mt-Nd2, NADH-ubiquinone oxidoreductase chain 2 in Mus musculus

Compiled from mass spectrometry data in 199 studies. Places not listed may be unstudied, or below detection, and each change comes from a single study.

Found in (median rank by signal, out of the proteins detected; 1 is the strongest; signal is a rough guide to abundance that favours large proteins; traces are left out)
  dentate gyrus	rank 490 of 4700 (1 study)
  skeletal muscle fibers	rank 480 of 1800 (1 study)
  brown adipose tissue	rank 780 of 4600 (9 studies, middle half 670 to 1600)
  cardiomyocytes	rank 560 of 1600 (4 studies, 350 to 860)
  hepatocytes	rank 1300 of 7600 (3 studies, 1300 to 4400)
  heart infarct border zone	rank 810 of 2900 (1 study)
  triceps brachii muscle	rank 700 of 2000 (1 study)
  cardiac outflow tract	rank 1300 of 6200 (1 study)
  heart	rank 1100 of 4300 (20 studies, middle half 800 to 1500)
  left ventricle	rank 1200 of 5100 (2 studies, 520 to 1900)
  kidney cortex	rank 770 of 1700 (1 study)
  tibialis anterior muscle	rank 980 of 2500 (2 studies, 700 to 1300)
  brain endothelial cells	rank 1600 of 5500 (3 studies, 1300 to 2000)
  gastric epithelial cells	rank 1400 of 4400 (1 study)
  heart left ventricle	rank 1100 of 2500 (6 studies, 520 to 2200)
  skeletal muscle	rank 1300 of 3500 (10 studies, middle half 920 to 2000)
  adipose tissue	rank 1800 of 6500 (1 study)
  primary neurons	rank 2200 of 9200 (1 study)
  retina	rank 1600 of 4800 (5 studies, 840 to 3100)
  striatum	rank 2300 of 8300 (2 studies, 1400 to 3200)
  thalamus	rank 980 of 1500 (1 study)
  medial forebrain bundle	rank 980 of 1500 (1 study)
  hippocampus	rank 2000 of 5600 (14 studies, middle half 1600 to 3500)
  corpus callosum	rank 1900 of 5100 (2 studies, 990 to 2800)
  caudate putamen	rank 1000 of 1500 (1 study)
  colon epithelial cells	rank 2100 of 5800 (2 studies, 1200 to 2900)
  quadriceps muscle	rank 1500 of 3100 (3 studies, 1000 to 2600)
  T cells	rank 1900 of 4000 (1 study)
  hippocampal neurons	rank 2700 of 8000 (1 study)
  gastrocnemius muscle	rank 2000 of 4100 (3 studies, 1400 to 2100)
  soleus muscle	rank 2200 of 5000 (3 studies, 920 to 2300)
  cerebral cortex	rank 2700 of 6600 (7 studies, 1500 to 3900)
  right ventricle	rank 2400 of 4900 (1 study)
  liver	rank 2600 of 6000 (31 studies, middle half 2000 to 3100)
  hematopoietic progenitor cells	rank 2700 of 6600 (1 study)
  cortex	rank 2200 of 4200 (1 study)
  brain	rank 2700 of 6000 (15 studies, middle half 1600 to 3200)
  kidney	rank 2900 of 6600 (11 studies, middle half 1700 to 3600)
  muscle	rank 2100 of 3500 (1 study)
  colon	rank 2100 of 3200 (5 studies, 1500 to 4000)
  neuroblastoma tumor	rank 3400 of 8200 (2 studies, 2600 to 4200)
  thoracic aorta	rank 3400 of 7900 (1 study)
  aorta	rank 2700 of 4800 (1 study)
  pancreatic islets	rank 3600 of 8500 (2 studies, 3000 to 4200)
  spinal cord stem cell cultures	rank 3400 of 7700 (1 study)
  dentate gyrus granule cell layer	rank 2500 of 3700 (1 study)
  dorsal root ganglion	rank 3600 of 7600 (2 studies, 2400 to 4800)
  calvarial osteoblasts	rank 2900 of 4800 (1 study)
  spleen	rank 3900 of 8200 (2 studies, 2700 to 5100)
  spinal cord neural stem cells	rank 3100 of 5400 (1 study)
  cultured microglia	rank 3600 of 7000 (1 study)
  sperm	rank 2800 of 4200 (1 study)
  lung	rank 4100 of 8400 (3 studies, 3300 to 4600)
  BV-2 cells	rank 4100 of 8100 (1 study)
  hypothalamus	rank 3600 of 6300 (3 studies, 2600 to 3900)
  diaphragm	rank 3700 of 6100 (1 study)
  small intestine	rank 3900 of 6900 (1 study)
  CD8+ T cells	rank 4200 of 7700 (3 studies, 2300 to 5000)
  subcutaneous adipose tissue	rank 4600 of 8700 (1 study)
  intestine	rank 4500 of 8000 (1 study)
  colon epithelium (Mus musculus with Citrobacter rodentium)	rank 4000 of 6300 (1 study)
  embryonic fibroblasts	rank 4600 of 8200 (3 studies, 3400 to 4800)
  CD4+ T cells	rank 4000 of 6400 (2 studies, 3900 to 4100)
  cortical neurons	rank 4100 of 6500 (2 studies, 3400 to 4700)
  microglia	rank 4300 of 6500 (2 studies, 3700 to 4800)
  visceral adipose tissue	rank 5100 of 8700 (1 study)
  intestinal epithelial cells	rank 4700 of 7300 (1 study)
  IMG microglial cells	rank 5100 of 8100 (1 study)
  testis	rank 5300 of 8400 (1 study)
  embryonic stem cells	rank 5000 of 7200 (1 study)

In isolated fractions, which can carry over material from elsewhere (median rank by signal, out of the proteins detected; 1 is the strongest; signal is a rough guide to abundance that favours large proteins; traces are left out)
  heart, membranes	rank 320 of 2700 (1 study)
  heart, mitochondria	rank 250 of 1300 (3 studies, 170 to 280)
  hippocampus, synaptic membranes	rank 510 of 2900 (1 study)
  striatum, synaptic membranes	rank 560 of 3000 (1 study)
  prefrontal cortex, synaptic membranes	rank 640 of 3100 (1 study)
  striatum, synaptosomes	rank 1000 of 7800 (1 study)
  heart, decellularized extracellular matrix	rank 710 of 2600 (1 study)
  kidney, extracted fraction	rank 680 of 2300 (1 study)
  hippocampus, synaptosomes	rank 1300 of 8100 (1 study)
  cortical neuron soma, soma	rank 1200 of 5800 (1 study)
  cerebral cortex, synaptosomes	rank 1500 of 8100 (1 study)
  cortical neuron neurites, neurites	rank 1200 of 4500 (1 study)
  spinal cord, insoluble fraction	rank 1100 of 3800 (1 study)

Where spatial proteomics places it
  mitochondrion	liver, E14TG2a cells

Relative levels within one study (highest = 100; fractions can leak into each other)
  kidney 100, brain 69, liver 40
  cultured microglia 100, BV-2 cells 88, microglia 34
  kidney 100, brain 54, liver 41
  fractions of neural stem cells: whole 100, nucleus 66, cytosol 27

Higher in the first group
  anti-CD40 (40 h) vs naive — B cells purified from lymph nodes of adult C57BL/6 mice — 1.6x (n=3)
  diet-induced obesity (high-fat diet) vs normal chow control — brown adipose tissue of adult male C57BL/6J mice — 2x (n=6)
  4 weeks vs 1 week of age — kidney of C57BL/6J mice — 2.6x (n=10)
  NPLC0393 vs no NPLC0393, both with CCl4 — liver of male C57BL/6 mice — 2x (n=3)
  4 weeks vs 1 week of age — liver of C57BL/6J mice — 1.7x (n=10)
  bleomycin vs saline, in Vcan heterozygous mice — lung tissue of mice — 2x (n=3)
  anti-IL-17RA antibody vs vehicle gel, both with imiquimod — back skin of adult mice — 1.7x (n=6)
  fluvastatin pre-treatment vs none, both LPS + IL-4 in cholesterol-free medium — splenic B cells from adult C57BL/6J mice — 1.9x (n=4)
  cold (5 °C) vs thermoneutral (30 °C), 3 weeks — subcutaneous white adipose tissue of male C57BL/6J mice — 3.2x (n=5)

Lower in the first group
  anti-CD40 + IL-4 (40 h) vs naive — B cells purified from lymph nodes of adult C57BL/6 mice — 2.2x (n=3)
  anti-IgM + IL-4 (40 h) vs naive — B cells purified from lymph nodes of adult C57BL/6 mice — 1.9x (n=3)
  germline Ucp1 knockout vs wild type — brown adipose tissue of adult mice — 1.9x (n=8)
  wild-type C. rodentium-attached cells (6 dpi) vs uninfected — EpCAM+ colonic epithelial cells sorted from distal colon of C57BL/6 mice — 1.8x (n=3)
  CRM12 C. rodentium-attached cells (6 dpi) vs uninfected — EpCAM+ colonic epithelial cells sorted from distal colon of C57BL/6 mice — 1.6x (n=3)
  Usp30 knockout vs wild type, both restimulated with anti-CD3 for 4.5 h plus cycloheximide — in vitro activated cytotoxic T lymphocytes from mouse, maintained in IL-2 — 5.3x (n=4)
  day 3 vs day 0 of reprogramming, wild-type — mouse embryonic fibroblasts and early iPSC colonies during reprogramming with Yamanaka factors — 1.6x (n=3)
  heterozygous Chchd10 mutant knock-in vs wild type — heart tissue of mice — 2.9x (n=4)
  Lrpprc knockout vs control at 7 weeks of age — Percoll-purified mitochondria from hearts of mice — 1.7x (n=4)
  AAV wild-type Rbm20 vs PBS, in wild-type mice — hearts of mice — 2.4x (n=4)
  Rbm20 P635L knock-in vs wild type — NP-40 soluble fraction of left ventricles of 14-17 week old mice — 1.5x (n=6)
  Rbm20 R636Q knock-in vs wild type — NP-40 soluble fraction of left ventricles of 14-17 week old mice — 2x (n=6)
  cardiomyocyte Rhot1/2 knockout vs control, at 4 weeks of age — left ventricular heart tissue of mice with cardiomyocyte-selective Rhot1/2 deletion or controls — 1.8x (n=6)
  CMTR1 conditional knockout (Emx1-Cre) vs wild type — hippocampus of 10-week-old male mice — 1.4x (n=4)
  CCl4 vs olive oil control — liver of male C57BL/6 mice — 1.6x (n=3)
  advanced NASH (fibrotic) vs normal — liver of mice — 1.9x (n=8)
  hepatocyte-specific Atg7 knockout vs control — cytoplasmic fraction of livers from 3-month-old C57BL/6 mice — 1.6x
  imiquimod with vehicle gel vs vehicle gel only — back skin of adult mice — 1.8x (n=6)
  smooth muscle-specific LRP1 knockout vs wild type — superior mesenteric artery of 14-week-old mice — 2.1x (n=4)

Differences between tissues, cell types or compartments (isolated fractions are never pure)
  MoVes vs small EVs — extracellular vesicles from mouse 4T1 breast cancer cells — quantified only in MoVes (n=3)
  isolated brain endothelial cells vs full brain tissue — Mus musculus — 2.2x lower (n=4)
  cerebellum vs hippocampus, males — Mus musculus synaptic membranes — 9.5x lower (n=4)
  hippocampus vs cerebral cortex — Mus musculus — 2.7x higher (n=16)
  kidney vs brain — Mus musculus — 1.4x higher (n=2)
  kidney vs brain — Mus musculus — 1.8x higher (n=2)
  liver vs brain — Mus musculus — 1.7x lower (n=2)
  liver vs brain — Mus musculus — 1.3x lower (n=2)
  nucleus vs cytosol — mouse neural stem cells — 2.1x higher (n=4)